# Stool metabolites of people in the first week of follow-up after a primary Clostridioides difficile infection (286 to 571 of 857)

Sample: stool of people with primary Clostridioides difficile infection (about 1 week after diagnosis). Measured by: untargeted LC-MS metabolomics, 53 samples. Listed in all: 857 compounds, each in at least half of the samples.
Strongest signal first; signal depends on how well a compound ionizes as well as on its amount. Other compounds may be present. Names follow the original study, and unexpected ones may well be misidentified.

2,3-Dihydroxybutyric acid [seen in 51 of 53]
Glycerophosphoethanolamine
Imidazoleacetic acid [seen in 50 of 53]
Linolenoyl ethanolamide [seen in 47 of 53]
Caffeic acid [seen in 51 of 53]
N6-Methyllysine
Ursodeoxycholic acid sulfate [seen in 43 of 53]
N-Carbamoylputrescine [seen in 51 of 53]
2-Oxoglutaric acid
Nicotinamide
Cer 32:1;O2 (tentative)
Glycerol
Valylleucine
12,13-DiHOME [seen in 42 of 53]
4-Hydroxycinnamic acid
SPB 16:0;O2 (tentative) [seen in 52 of 53]
Glycerophosphocholine [seen in 52 of 53]
1-Methyluric acid
N6-Formyllysine [seen in 45 of 53]
N-Acetylhistidine [seen in 51 of 53]
Cer 18:0;O3/16:0
CAR 4:0;OH [seen in 48 of 53]
N,N-Dimethylalanine [seen in 40 of 53]
2-Hydroxyoleic acid [seen in 48 of 53]
Prolylglycine
delta-Tocopherol [seen in 51 of 53]
Caffeine [seen in 42 of 53]
Thymine
Lithocholic acid sulfate [seen in 52 of 53]
Stigmastadienone
4-Hydroxyphenylacetic acid [seen in 52 of 53]
Phenylacetylglutamine [seen in 42 of 53]
gamma-Glutamylglycine [seen in 46 of 53]
Ethylmalonic acid
Phosphocholine [seen in 52 of 53]
3-Hydroxybutyric acid [seen in 45 of 53]
Cholest-4-en-3-one
Adenine [seen in 52 of 53]
3-Methylglutaconic acid
N-Acetyl-1-methylhistidine (tentative) [seen in 42 of 53]
FA 8:0
Oxalic acid
Piperidine [seen in 52 of 53]
MG 18:3 [seen in 52 of 53]
S-Sulfocysteine
beta-Cryptoxanthin [seen in 50 of 53]
Androstenediol disulfate [seen in 52 of 53]
CAR 18:2 (tentative)
LPI 18:0
SM 18:0;O2/16:0 (tentative)
cis-Urocanic acid
Homocitrulline
Hyocholic acid [seen in 52 of 53]
N-Acetylphenylalanine
Nicotinamide riboside
N-Acetylmethionine
Hydroxytrimethyllysine (tentative) [seen in 48 of 53]
Valylglycine [seen in 48 of 53]
12-Dehydrocholic acid [seen in 39 of 53]
1,3,7-Trimethyluric acid [seen in 49 of 53]
Pheophorbide A [seen in 50 of 53]
4-Methyl-2-oxopentanoic acid [seen in 52 of 53]
PC 16:0/18:1 [seen in 52 of 53]
FA 19:0
3-Dehydrocholic acid [seen in 49 of 53]
Fucose [seen in 51 of 53]
Pyruvic acid [seen in 51 of 53]
CAR 12:0 [seen in 41 of 53]
Biliverdin
2-Methylcitric acid or Homocitric acid
Phenylacetic acid [seen in 50 of 53]
Cysteinylglycine
Tryptophan betaine [seen in 43 of 53]
LPI 16:0 (tentative) [seen in 51 of 53]
N-Acetylarginine [seen in 49 of 53]
N-Acetylaspartic acid [seen in 51 of 53]
D-Urobilin [seen in 27 of 53]
N-Carboxymethylalanine [seen in 52 of 53]
Dihydrocaffeic acid sulfate [seen in 47 of 53]
N6-Acetyllysine [seen in 52 of 53]
Tryptamine [seen in 35 of 53]
N6-Carboxyethyllysine
CAR 5:0 [seen in 40 of 53]
N-Acetyltaurine [seen in 44 of 53]
CAR 11:1 [seen in 44 of 53]
Isoursodeoxycholic acid sulfate [seen in 50 of 53]
Cytidine [seen in 51 of 53]
CAR 4:0 [seen in 35 of 53]
3-Methylglutaric acid or 2-Methylglutaric acid [seen in 52 of 53]
CAR 14:1 (tentative) [seen in 38 of 53]
2-Hydroxyglutaric acid
3-Hydroxyisovaleric acid [seen in 40 of 53]
CAR 14:0 [seen in 31 of 53]
Kynurenic acid
Adipic acid [seen in 52 of 53]
Deoxycholic acid glucuronide [seen in 34 of 53]
DOPA
N-Monomethylarginine [seen in 44 of 53]
1-Methylnicotinamide [seen in 51 of 53]
3-Methyl-2-oxopentanoic acid [seen in 52 of 53]
Propionylglutamine [seen in 51 of 53]
4-Ureidobutyric acid
LPE P-18:0 (tentative)
Orotidine [seen in 35 of 53]
3-Hydroxyoleic acid (tentative) [seen in 43 of 53]
FA 16:3 [seen in 51 of 53]
Glutaminylleucine
Mannonic acid (tentative) [seen in 52 of 53]
Cer 18:0;O2/18:0 (tentative) [seen in 52 of 53]
LPE P-16:0 (tentative) [seen in 52 of 53]
3-Amino-2-piperidone
N-Acetylserine [seen in 52 of 53]
Pyridoxal [seen in 52 of 53]
N-Methylalanine [seen in 47 of 53]
Propionylglycine [seen in 46 of 53]
1-Pyrroline-5-carboxylic acid [seen in 50 of 53]
Hypoxanthine [seen in 44 of 53]
Valeric acid [seen in 42 of 53]
5-Hydroxymethylfurfural [seen in 48 of 53]
Dopamine [seen in 52 of 53]
O-Acetylhomoserine [seen in 49 of 53]
MG 14:0 [seen in 52 of 53]
CAR 8:0;DC [seen in 47 of 53]
Glycerophosphoglycerol
3-Dehydrochenodeoxycholic acid [seen in 44 of 53]
N-Acetylisoleucine [seen in 52 of 53]
Riboflavin
Hesperetin [seen in 46 of 53]
Cer 17:1;O2/16:0 (tentative) [seen in 51 of 53]
HexCer 18:1;O2/24:1;OH (tentative) [seen in 52 of 53]
Arabitol or Xylitol [seen in 48 of 53]
Acisoga
LacCer 18:1;O2/24:1 (tentative) [seen in 49 of 53]
gamma-Tocotrienol [seen in 50 of 53]
beta-Guanidinopropionic acid [seen in 52 of 53]
PC 16:0/16:0 [seen in 48 of 53]
Phytanic acid [seen in 50 of 53]
2,3-Dimethylsuccinic acid [seen in 46 of 53]
Cer 42:3;O2 (tentative) [seen in 49 of 53]
5-Acetylamino-6-formylamino-3-methyluracil [seen in 41 of 53]
Sarcosine [seen in 39 of 53]
2-Oxoarginine (tentative)
N-Acetylvaline
Ferulylglycine [seen in 40 of 53]
CAR 16:0;OH [seen in 52 of 53]
Cer 38:1;O2 (tentative) [seen in 51 of 53]
N-Formylmethionine
3beta-Hydroxy-5-cholenoic acid [seen in 51 of 53]
N-Acetylasparagine [seen in 45 of 53]
CAR 20:1 (tentative) [seen in 52 of 53]
Undecanoic acid
alpha-Tocotrienol [seen in 51 of 53]
Maleic acid
LPS 18:0 (tentative) [seen in 52 of 53]
7-Methylxanthine [seen in 50 of 53]
2,3-Dihydroxyisovaleric acid [seen in 51 of 53]
alpha-Amino-epsilon-caprolactam [seen in 52 of 53]
LPE 18:0
N-Acetylleucine
2-Hydroxysebacic acid
N-Palmitoylglycine
3-S-Cysteinyl-2-methylpropanoic acid (tentative) [seen in 42 of 53]
FA 22:2
LPE 18:2 (tentative) [seen in 41 of 53]
Thymidine
Homostachydrine (tentative) [seen in 52 of 53]
Succinoyltaurine [seen in 47 of 53]
Uridine
2,4,6-Trihydroxybenzoic acid [seen in 52 of 53]
Lactose [seen in 43 of 53]
LPC 18:1 [seen in 48 of 53]
Sedoheptulose [seen in 40 of 53]
Diglycerol [seen in 50 of 53]
2-Aminophenol
3-Hydroxyisobutyric acid [seen in 44 of 53]
Cytosine [seen in 43 of 53]
2-Hydroxylignoceric acid (tentative) [seen in 46 of 53]
Cystine [seen in 52 of 53]
N-Acetylmethionine sulfoxide [seen in 52 of 53]
LacCer 18:1;O2/22:0 (tentative) [seen in 48 of 53]
Protoporphyrin IX [seen in 50 of 53]
Cholic acid sulfate [seen in 51 of 53]
N-Acetylaspartylglutamic acid [seen in 47 of 53]
CAR 17:0 (tentative)
Hydantoin-5-propionic acid
Pyridoxine [seen in 33 of 53]
Methylguanidine
2-Hydroxynervonic acid (tentative)
Benzoic acid
LPE 18:1 [seen in 52 of 53]
SPB 16:1;O2 (tentative) [seen in 50 of 53]
Pregnenediol sulfate (tentative) [seen in 52 of 53]
3-Dehydroshikimic acid [seen in 44 of 53]
Cer 35:1;O2 (tentative) [seen in 51 of 53]
PC 16:0/18:2
Phenylacetylglutamic acid [seen in 41 of 53]
N-Acetylglucosaminylasparagine [seen in 49 of 53]
Glutamic acid 5-methyl ester
Apigenin [seen in 52 of 53]
SM 18:1;O2/18:0 [seen in 47 of 53]
N-Acetylmuramic acid
Uric acid [seen in 50 of 53]
Xylose [seen in 35 of 53]
SPH 17:1;O2 [seen in 45 of 53]
Hesperidin [seen in 34 of 53]
CAR 18:1;OH [seen in 50 of 53]
3,7-Dimethyluric acid [seen in 49 of 53]
5-Methylcytosine [seen in 52 of 53]
Diaminopimelic acid [seen in 49 of 53]
gamma-Glutamylisoleucine (tentative) [seen in 39 of 53]
Glycochenodeoxycholic acid glucuronide [seen in 35 of 53]
Isoleucylglycine
Guanosine [seen in 44 of 53]
Ferulic acid [seen in 52 of 53]
Fucosterol [seen in 50 of 53]
LPC 18:2 [seen in 36 of 53]
N-Acetyl-beta-alanine [seen in 49 of 53]
N2-Acetyllysine [seen in 49 of 53]
Spermidine
Quinolinic acid [seen in 47 of 53]
6-Hydroxynicotinic acid
gamma-Glutamylmethionine [seen in 44 of 53]
DG 18:3_18:3 (tentative) [seen in 32 of 53]
1,6-Anhydroglucose [seen in 40 of 53]
Azelaic acid
Naringenin [seen in 49 of 53]
Salsolinol [seen in 32 of 53]
Tyramine O-sulfate [seen in 48 of 53]
o-Tyrosine [seen in 47 of 53]
MG 16:1 (tentative) [seen in 44 of 53]
Alanyl-glutamyl-meso-diaminopimelic acid [seen in 50 of 53]
cis-3,4-Methyleneheptanoylcarnitine [seen in 42 of 53]
Coumaroylquinic acid [seen in 42 of 53]
Androsterone sulfate [seen in 49 of 53]
Pimelic acid [seen in 36 of 53]
gamma-Glutamylhistidine [seen in 48 of 53]
gamma-Glutamyl-epsilon-lysine [seen in 43 of 53]
Phenol sulfate [seen in 41 of 53]
CAR 3:0;DC [seen in 52 of 53]
Isoursodeoxycholic acid [seen in 35 of 53]
Bilirubin (tentative) [seen in 41 of 53]
5-Methylnorleucine [seen in 49 of 53]
Meglumine
Carboxymethylarginine
2-Acetamidobutanoic acid [seen in 42 of 53]
1-Methylhistamine [seen in 48 of 53]
gamma-Glutamyllysine [seen in 38 of 53]
Indoleacetic acid [seen in 51 of 53]
2-Oxindole-3-acetic acid [seen in 43 of 53]
Glycolithocholic acid sulfate (tentative) [seen in 44 of 53]
3-Hydroxytridecanoic acid [seen in 52 of 53]
Valylglutamine [seen in 52 of 53]
3-Hydroxysebacic acid [seen in 52 of 53]
Stigmasterol [seen in 48 of 53]
Genistein [seen in 49 of 53]
Allantoin [seen in 46 of 53]
3,4-Dihydroxybenzoic acid [seen in 52 of 53]
DGDG 16:0/18:2 (tentative) [seen in 43 of 53]
5-Hydroxypicolinic acid [seen in 44 of 53]
CAR 20:0 (tentative) [seen in 50 of 53]
3-Phenylpropanoic acid [seen in 34 of 53]
CAR 10:0 [seen in 32 of 53]
Methylurea [seen in 51 of 53]
Dihydrothymine [seen in 30 of 53]
SM 18:1;O2/24:1 or SM 18:2;O2/24:0 (tentative) [seen in 43 of 53]
Leucylglycine [seen in 38 of 53]
Homo-cis-aconitic acid [seen in 47 of 53]
Agmatine [seen in 39 of 53]
2-Oxo-1-pyrrolidinepropionic acid [seen in 37 of 53]
O-Sulfotyrosine [seen in 51 of 53]
HexCer 18:1;O2/18:0 [seen in 49 of 53]
4-Hydroxyphenylpyruvic acid [seen in 52 of 53]
gamma-Glutamylalanine [seen in 41 of 53]
Luteolin [seen in 38 of 53]
N1-Methyl-2-pyridone-5-carboxamide
3-Hydroxymargaric acid [seen in 30 of 53]
Theophylline [seen in 45 of 53]
Feruloylquinic acid [seen in 41 of 53]
Tetrahydrocortisol glucuronide [seen in 33 of 53]
S-Methylcysteine [seen in 52 of 53]
Theanine [seen in 47 of 53]
N-Acetylhomocitrulline [seen in 52 of 53]
Phe-Gly [seen in 52 of 53]
Mannose [seen in 37 of 53]
Deoxycytidine [seen in 49 of 53]
Indole-3-carboxaldehyde